Title: EIF2AK2 (Eukaryotic translation initiation factor 2 alpha kinase 2) in Macaca fascicularis

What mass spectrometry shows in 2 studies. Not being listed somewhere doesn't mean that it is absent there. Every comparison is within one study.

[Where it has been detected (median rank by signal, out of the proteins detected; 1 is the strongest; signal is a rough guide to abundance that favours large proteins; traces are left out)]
• cerebral cortex: no. 1800 of 5300 (1 study)
• spinal cord: no. 2400 of 5200 (1 study)

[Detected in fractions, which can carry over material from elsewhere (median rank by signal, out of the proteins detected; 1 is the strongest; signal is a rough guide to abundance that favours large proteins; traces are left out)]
• cerebral cortex, synaptosomes: no. 2100 of 7900 (1 study)